Title: Homo sapiens NDRG4 (Protein NDRG4)

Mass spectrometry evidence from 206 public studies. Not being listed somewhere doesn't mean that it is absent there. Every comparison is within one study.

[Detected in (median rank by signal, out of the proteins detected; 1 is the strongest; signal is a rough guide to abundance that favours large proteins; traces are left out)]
temporal cortex; #310 of 4800 (2 studies, 280 to 350)
right ventricle myocardium; #340 of 2600 (1 study)
interventricular septum; #510 of 5400 (1 study)
sensorimotor cortex; #430 of 3200 (1 study)
middle temporal gyrus; #450 of 3200 (1 study)
cerebral cortex; #630 of 5500 (5 studies, 470 to 1200)
hippocampus; #570 of 4100 (3 studies, 460 to 740)
substantia nigra; #570 of 3200 (4 studies, 290 to 760)
occipital cortex; #620 of 3800 (1 study)
parietal cortex; #660 of 3700 (1 study)
cerebellum; #660 of 3700 (5 studies, 440 to 950)
hippocampal graft (Homo sapiens with Mus musculus); #960 of 7600 (1 study)
adrenal medulla; #540 of 2400 (1 study)
brainstem; #710 of 4000 (1 study)
dorsolateral prefrontal cortex; #620 of 2800 (1 study)
frontal cortex; #710 of 3500 (6 studies, 360 to 940)
medulla oblongata; #640 of 2900 (1 study)
iPSC-derived midbrain dopaminergic neurons; #990 of 6800 (2 studies, 900 to 1100)
high-grade glioma; #900 of 4600 (1 study)
cerebellar cortex; #510 of 1500 (1 study)
left ventricle; #940 of 5000 (5 studies, 550 to 1200)
iPSC-derived neurons; #1100 of 6800 (4 studies, 920 to 2100)
dentate gyrus; #940 of 4900 (1 study)
liver endothelial cells; #1300 of 8400 (1 study)
olfactory bulb; #780 of 3000 (2 studies, 390 to 1200)
cortical organoids; #1100 of 4900 (3 studies, 1000 to 2200)
brain; #1000 of 4500 (4 studies, 690 to 3300)
iPSC-derived dopaminergic neurons; #1500 of 8800 (1 study)
induced neurons; #1400 of 7000 (4 studies, 440 to 2000)
heart left ventricle; #930 of 3100 (5 studies, 630 to 1200)
retina; #1100 of 4100 (2 studies, 1000 to 1200)
temporal lobe; #1100 of 3800 (1 study)
spinal cord; #490 of 820 (1 study)
blood outgrowth endothelial cells; #1600 of 8300 (1 study)
midbrain organoids; #880 of 2500 (1 study)
neurons; #1400 of 5800 (1 study)
heart; #1000 of 3100 (4 studies, 650 to 1400)
white matter; #1100 of 3600 (3 studies, 680 to 1600)
cerebrospinal fluid; #640 of 1100 (10 studies, middle half 520 to 760)
myocardium; #1000 of 2800 (1 study)
left ventricle myocardium; #1000 of 2700 (2 studies, 420 to 1600)
telencephalic organoids; #1600 of 5900 (1 study)
meninges; #1000 of 2400 (1 study)
endothelial colony forming cells; #1900 of 8300 (1 study)
glioblastoma tumor; #1200 of 3100 (1 study)
kidney endothelial cells; #2000 of 8500 (1 study)
prefrontal cortex; #900 of 1600 (3 studies, 600 to 1500)
cardiac endothelial cells; #2100 of 8400 (1 study)
skin organoid epidermis; #2000 of 7100 (1 study)
SK-N-BE(2) cells; #2200 of 7600 (1 study)
left atrium; #1900 of 5300 (1 study)
motor cortex; #1400 of 3000 (1 study)
aortic endothelial cells; #2400 of 8600 (1 study)
double-positive cells; #2000 of 5800 (1 study)
lentoid bodies; #2500 of 8700 (1 study)
colon organoids; #2300 of 6800 (1 study)
adrenal gland; #2200 of 6300 (3 studies, 1700 to 2900)
right atrium; #2100 of 5200 (2 studies, 2000 to 2100)
cerebral organoids; #2300 of 6500 (6 studies, 1700 to 3200)
internal thoracic artery endothelial cells; #1600 of 3000 (1 study)
organotypic epidermis; #2400 of 6700 (1 study)
brain endothelial cells; #2700 of 8500 (1 study)
left atrial appendage; #1400 of 2200 (1 study)
iPSC-derived neural cells; #2700 of 8300 (1 study)
liver sinusoidal endothelial cells; #2400 of 6800 (1 study)
HUVEC; #2800 of 8500 (3 studies, 1500 to 6200)
ECRF24 cells; #1700 of 3300 (1 study)
EA.hy926 cells; #2700 of 7900 (2 studies, 2100 to 3300)
perirhinal cortex; #2100 of 4900 (1 study)
lung endothelial cells; #2900 of 8500 (1 study)
paraganglioma; #1800 of 3500 (1 study)
cardiac microtissues; #1700 of 2800 (1 study)
pheochromocytoma cells; #1900 of 3600 (1 study)
glioblastoma; #2100 of 4300 (2 studies, 1600 to 2700)
differentiated neural progenitor cells; #2500 of 5900 (1 study)
umbilical vein endothelial cells; #2500 of 5600 (2 studies, 2000 to 3100)
dermal lymphatic endothelial cells; #2300 of 4600 (1 study)
medulloblastoma tumor; #3200 of 8300 (1 study)
iPSC-derived neuronal cells; #3200 of 7600 (1 study)
LGG275 astrocytoma cells; #2700 of 5300 (1 study)
right atrial appendage; #2400 of 3900 (1 study)
Merkel cell carcinoma xenograft tumor (Homo sapiens with Mus musculus); #3900 of 11000 (1 study)
testis; #2900 of 5700 (1 study)
neuroblastoma cells; #2400 of 3800 (1 study)
dermal microvascular endothelial cells; #3200 of 6500 (1 study)
coronary artery endothelial cells; #2500 of 3900 (2 studies, 1900 to 3100)
iPSC-derived cortical neurons; #3000 of 5500 (2 studies, 1700 to 4400)
iPSC-derived cardiomyocytes; #3300 of 6300 (4 studies, 2200 to 6200)
BE(2)-C cells; #3600 of 7400 (1 study)
Huh7 cells; #4100 of 9800 (3 studies, 3800 to 4900)
medulloblastoma; #3800 of 7700 (2 studies, 3200 to 4500)
skin; #3400 of 5400 (1 study)
cardiac organoids; #3700 of 6600 (1 study)
COR-L24 cells; #4200 of 8500 (1 study)
neural progenitor cells; #3500 of 5700 (1 study)
esophagus; #3600 of 6000 (1 study)
SK-N-BE(2) cells (Homo sapiens with Human alphaherpesvirus 3); #3600 of 5600 (1 study)
pancreatic islets; #4100 of 6900 (1 study)
MCF7 cells; #4700 of 8900 (1 study)
hESC-derived organoids; #4300 of 7200 (1 study)
VL-17A cells; #4100 of 6100 (1 study)
neural stem cells; #4800 of 8400 (2 studies, 2800 to 6800)
iPSC-derived astrocytes (Homo sapiens with JC polyomavirus); #4600 of 7600 (1 study)
SH-SY5Y cells; #4900 of 8400 (5 studies, 2300 to 6400)
ARPE-19 cells; #5000 of 8300 (1 study)
GSC456 glioblastoma stem cells; #4700 of 7000 (1 study)
lung; #5500 of 9800 (2 studies, 5000 to 6000)
NB1 cells; #5300 of 8300 (2 studies, 4400 to 6200)
U2OS cells; #5500 of 8700 (1 study)
embryonic stem cells; #6100 of 9300 (2 studies, 5800 to 6300)
IMR-90 cells; #6000 of 8800 (1 study)
prostate cancer cells; #6200 of 9600 (1 study)
HEK293 cells; #6000 of 8800 (2 studies)
MAST109 cells; #6000 of 8700 (1 study)
T-REx-293 cells; #6100 of 8900 (1 study)
head and neck squamous cell carcinoma tumor; #6400 of 9200 (1 study)

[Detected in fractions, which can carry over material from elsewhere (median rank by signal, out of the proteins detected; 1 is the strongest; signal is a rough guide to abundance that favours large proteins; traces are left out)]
cerebrospinal fluid, bead-enriched fraction; #280 of 1500 (1 study)
cerebral cortex, synaptosomes; #250 of 840 (1 study)
cerebrospinal fluid, extracellular vesicles; #350 of 1300 (1 study)
angular gyrus, Sarkosyl-soluble fraction; #810 of 4000 (1 study)
white matter, extracellular vesicles; #800 of 3500 (1 study)
spinal cord, synaptoneurosomes; #1300 of 5500 (1 study)
hippocampus, RIPA buffer extract; #1200 of 4200 (1 study)
angular gyrus, sarkosyl-insoluble fraction; #1600 of 7500 (1 study)
neuroblastoma xenograft, plasma membrane; #1200 of 4300 (1 study)
brain white matter, myelin; #1400 of 4600 (1 study)
cerebral cortex, synaptoneurosomes; #1500 of 5400 (1 study)

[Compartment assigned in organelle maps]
cytosol; NCI-H2009 cells, HEK293 cells

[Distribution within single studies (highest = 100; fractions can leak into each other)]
SUM149PT cells 100, HCC38 cells 24, MCF7 cells 21, BT-20 cells 18, down to T47D cells 8
left ventricle 100, left atrium 26, right atrium 22
KOPN-8 cells 100, SUP-B15 cells 36, 697 cells 27, COG-LL-356h cells 15, down to COG-LL-317 cells 4
COR-L24 cells 100, TT cells 3

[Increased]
cisplatin vs dimethylformamide vehicle [human A549 lung carcinoma cells]: 1.6× (n=5)
100 µM paraquat (24 h) vs untreated [primary human brain microvascular endothelial cells expanded in culture]: 1.7× (n=3)
SARS-CoV infection vs mock, both vehicle-treated [primary normal human bronchial epithelial cells (NHBE) grown in culture]: 2.1× (n=6)
SARS-CoV-2 infection vs mock, both vehicle-treated [primary normal human bronchial epithelial cells (NHBE) grown in culture]: 2.4× (n=6)
hESC-macrophage engraftment vs no macrophages, day 3 [engineered cardiac microtissues from human embryonic stem cell-derived cardiomyocytes and fibroblasts]: 1.8× (n=7)
day 43 vs day 0 of differentiation [human cerebral organoids derived from stem cells]: 1.6× (n=4)
day 70 vs day 0 of differentiation [human cerebral organoids derived from stem cells]: 2.7× (n=4)
day 120 vs day 0 of differentiation [human cerebral organoids derived from stem cells]: 3.1× (n=4)
1% O2 vs 20% O2 for 7 days [primary human coronary artery endothelial cells cultured for 7 days]: 4.3× (n=5)
cortical organoids (IDMA medium) vs undifferentiated iPSCs [10-week cortical organoids differentiated from human induced pluripotent stem cells vs human induced pluripotent stem cells (UCLiOO017-A-1 line)]: quantified only in IDMA organoid (n=3)
cortical organoids (BrainPhys medium) vs undifferentiated iPSCs [10-week cortical organoids differentiated from human induced pluripotent stem cells vs human induced pluripotent stem cells (UCLiOO017-A-1 line)]: quantified only in BrainPhys organoid (n=3)
14 days of differentiation (PBS) vs undifferentiated [human neural stem cells differentiated in culture for 14 days vs human neural stem cells in culture]: 2.5× (n=3)
late basophilic stage vs proerythroblast/early basophilic stage [FACS-sorted erythroid cells from in vitro differentiation of human CD34+ hematopoietic stem and progenitor cells]: 1.7× (n=4)
polychromatophilic stage vs late basophilic stage [FACS-sorted erythroid cells from in vitro differentiation of human CD34+ hematopoietic stem and progenitor cells]: 1.9× (n=4)
orthochromatic stage vs polychromatophilic stage [FACS-sorted erythroid cells from in vitro differentiation of human CD34+ hematopoietic stem and progenitor cells]: 1.9× (n=4)
YRDC knockdown vs control knockdown, both in high threonine medium [human GSC456 glioblastoma stem cells]: 1.5× (n=4)
ATP5F1B knockout vs wild type [human HEK293 cells]: quantified only in ATP5F1B KO (n=3)
JMJD5 knockout vs wild type [human HepG2 cells]: 1.8× (n=3)
Ngn2-induced neurons (18 days) vs hiPSCs [human hiPSC-derived Ngn2-induced neurons vs human hiPSCs]: 46× (n=2)
day 8 vs day 0 of neuronal differentiation [H9 human embryonic stem cells differentiating into induced neurons by NGN2 induction]: 1.7× (n=2)
day 10 vs day 0 of neuronal differentiation [H9 human embryonic stem cells differentiating into induced neurons by NGN2 induction]: 2.7× (n=2)
day 12 vs day 0 of neuronal differentiation [H9 human embryonic stem cells differentiating into induced neurons by NGN2 induction]: 3.3× (n=2)
day 7 of neuronal induction vs undifferentiated iPSCs [human iPSC-derived cells carrying doxycycline-inducible NGN2, cultured feeder-free]: quantified only in Day 7 neurons (n=3)
day 14 of neuronal induction vs undifferentiated iPSCs [human iPSC-derived cells carrying doxycycline-inducible NGN2, cultured feeder-free]: quantified only in Day 14 neurons (n=3)
passage 0 vs day 17 of differentiation [human induced pluripotent stem cells differentiated into keratinocytes in culture]: 1.9× (n=5)
day 3 of neuronal differentiation vs undifferentiated iPSCs [human KOLF2.1J iPSCs differentiated into neurons in culture]: 2.7× (n=5)
day 7 of neuronal differentiation vs undifferentiated iPSCs [human KOLF2.1J iPSCs differentiated into neurons in culture]: 23× (n=5)
day 10 of neuronal differentiation vs undifferentiated iPSCs [human KOLF2.1J iPSCs differentiated into neurons in culture]: 40× (n=5)
day 14 of neuronal differentiation vs undifferentiated iPSCs [human KOLF2.1J iPSCs differentiated into neurons in culture]: 48× (n=5); this study has 2 more such comparisons
day 5 vs day 0 of doxycycline-induced NGN3 differentiation [human NGN3-inducible iPSC-derived neurons (NGN3m line) differentiated in culture]: quantified only in Day 5 (n=3)
day 5 vs day 3 of doxycycline-induced NGN3 differentiation [human NGN3-inducible iPSC-derived neurons (NGN3m line) differentiated in culture]: 3.9× (n=3)
day 4 of differentiation vs day 0 iPSCs [human Ff-I01 iPSCs differentiated into hepatocyte-like cells in 2D culture]: 4× (n=2)
day 15 of differentiation vs day 0, wild type [human LUHMES cells differentiated towards neurons in culture]: 4.1× (n=3)
squamous cell carcinoma vs adenocarcinoma [early-stage non-small cell lung cancer tumours]: 1.7× (n=32)
long-term estrogen-deprived (LTED) vs parental, both serum-starved and unstimulated [human MCF7 breast cancer cells]: 2.5× (n=3)
long-term estrogen deprivation vs parental regular medium [human MCF7 breast cancer cells]: 2.7× (n=3)
EZH2 inhibitor vs DMSO [human OCI-Ly18 diffuse large B cell lymphoma cells]: 2.3× (n=4)
DOT1L inhibitor plus EZH2 inhibitor vs DMSO [human OCI-Ly18 diffuse large B cell lymphoma cells]: 2.3× (n=4)
day 18 vs day 0 of neuronal induction, 2D culture [human ReNcell neural stem cells differentiated into neurons]: 1.6× (n=2)
retinoic acid (7 days) vs vehicle [human SH-SY5Y neuroblastoma cells]: 2.3× (n=3)
retinoic acid then retinoic acid plus TPA in 10% FBS for 6 days vs undifferentiated [human SH-SY5Y neuroblastoma cells]: 1.5× (n=3)
VZV infection (48 h) vs uninfected [human SK-N-BE2 neuroblastoma cells]: 1.5× (n=12)
VZV infection (22 h) vs uninfected [human SK-N-BE2 neuroblastoma cells]: 1.6× (n=4)
500 nM decitabine vs untreated [human SKOV3-IP1 ovarian cancer cells]: quantified only in decitabine (n=3)
DOT1L inhibitor vs DMSO [human SU-DHL-6 diffuse large B cell lymphoma cells]: 1.7× (n=4)
EZH2 inhibitor vs DMSO [human SU-DHL-6 diffuse large B cell lymphoma cells]: 1.8× (n=4)
DOT1L inhibitor plus EZH2 inhibitor vs DMSO [human SU-DHL-6 diffuse large B cell lymphoma cells]: 2.1× (n=4)
laminar shear stress vs static [human umbilical vein endothelial cells (HUVEC) cultured under flow or static conditions]: 2.2× (n=4)
oscillatory shear stress vs static [human umbilical vein endothelial cells (HUVEC) cultured under flow or static conditions]: 1.8× (n=4)
etoposide-resistant WERI-ETOR vs parental WERI-RB1 [human WERI-RB1 retinoblastoma cells]: quantified only in WERI-ETOR (n=5)

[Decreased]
LPS (24 h) vs untreated [differentiated polarized monolayers of human ARPE-19 cells]: 1.4× (n=3)
prototypic OROV BeAn infection vs mock [brain organoids derived from human induced pluripotent stem cells]: 2.3× (n=3)
INCB054329 vs vehicle in DSP-corrected organoids [human pluripotent stem cell-derived cardiac organoids (DM-matured) with corrected DSP gene]: 2.1× (n=4)
embryoid body differentiation vs undifferentiated stem cells [embryoid bodies differentiated from human HS980 embryonic stem cells vs human HS980 embryonic stem cells]: 1.6× (n=3)
day 2 vs day 0 of neuronal differentiation [H9 human embryonic stem cells differentiating into induced neurons by NGN2 induction]: 1.4× (n=2)
day 4 vs day 0 of neuronal differentiation [H9 human embryonic stem cells differentiating into induced neurons by NGN2 induction]: 1.7× (n=2)
day 17 of differentiation vs day 0 [human induced pluripotent stem cells differentiated into keratinocytes in culture]: 1.6× (n=5)
HSV-1 (MOI 0.1, 5 days) vs mock infection [human iPSC-derived (KOLF2.1J) neurons differentiated for 21 days]: 1.6× (n=3)
HSV-1 (MOI 1, 5 days) vs mock infection [human iPSC-derived (KOLF2.1J) neurons differentiated for 21 days]: 1.8× (n=3)
day 11 of differentiation vs day 0 iPSCs [human Ff-I01 iPSCs differentiated into hepatocyte-like cells in 2D culture]: 4.5× (n=3)
day 13 of differentiation vs day 0 iPSCs [human Ff-I01 iPSCs differentiated into hepatocyte-like cells in 2D culture]: 8.1× (n=3)
day 17 of differentiation vs day 0 iPSCs [human Ff-I01 iPSCs differentiated into hepatocyte-like cells in 2D culture]: 8.5× (n=2)
day 21 of differentiation vs day 0 iPSCs [human Ff-I01 iPSCs differentiated into hepatocyte-like cells in 2D culture]: 5.4× (n=3)
day 120 vs day 40 in hSYN1::dTomato+ neurons [hSYN1::dTomato-positive cells FACS-sorted from telencephalic organoids grown from human H9 dual reporter stem cells]: 2.1× (n=3)
temozolomide for 6 days vs untreated [human U251 glioblastoma cells under continuous temozolomide treatment]: quantified only in Day 0 (n=5)
temozolomide for 10 days vs untreated [human U251 glioblastoma cells under continuous temozolomide treatment]: quantified only in Day 0 (n=5)

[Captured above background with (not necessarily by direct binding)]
nanoparticle set B enrichment vs no nanoparticles [human cerebrospinal fluid peptides in the flow-through of mixed-mode anion exchange glycopeptide enrichment]: 4.4× (n=2)

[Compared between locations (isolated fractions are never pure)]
density fraction 7 (mitochondria-enriched EVs) vs fraction 4 (endo-lysosomal-enriched EVs) [extracellular vesicles isolated by density gradient from postmortem brain tissue of individuals with Alzheimer's disease]: 2.4× lower (n=8)
density fraction 8 vs fraction 1 [extracellular vesicles isolated by density gradient from postmortem brain tissue of individuals with Alzheimer's disease]: 4× lower (n=5)
isolated cerebral vessels vs bulk cortical tissue [cortical brain tissue of healthy adult humans]: 11× lower (n=4)
extracellular vesicles vs input CSF [Homo sapiens cerebrospinal fluid]: 3.5× higher (n=2, technical repeats)
neurites vs somata, wild-type ZNF804A [Homo sapiens iPSC-derived cortical neurons]: 1.6× higher (n=5)
left atrium vs left ventricle [human heart tissue biopsies from patients undergoing mitral valve surgery]: 3.3× lower (n=3)
CD44-negative GLAST-negative oligodendrocyte-like cells vs CD44-positive GLAST-positive astrocyte-like cells [sorted cells of the IDH1-mutant astrocytoma-derived line LGG275 after growth factor withdrawal]: 3.3× lower (n=3)
hSYN1::dTomato+ neurons vs SOX2::EGFP+ progenitors at day 40 [Homo sapiens]: 3.5× higher (n=3)
hSYN1::dTomato+ neurons vs SOX2::EGFP+ progenitors at day 60 [Homo sapiens]: 1.8× higher (n=3)
hSYN1::dTomato+ neurons vs SOX2::EGFP+ progenitors at day 90 [Homo sapiens]: 1.5× higher (n=3)
hSYN1::dTomato+ neurons vs SOX2::EGFP+ progenitors at day 120 [Homo sapiens]: 1.5× higher (n=3)
spinal cord vs cerebral cortex [formalin-fixed paraffin-embedded mid-gestation human fetal brain tissue (14-16 gestational weeks)]: 2.7× higher (n=6)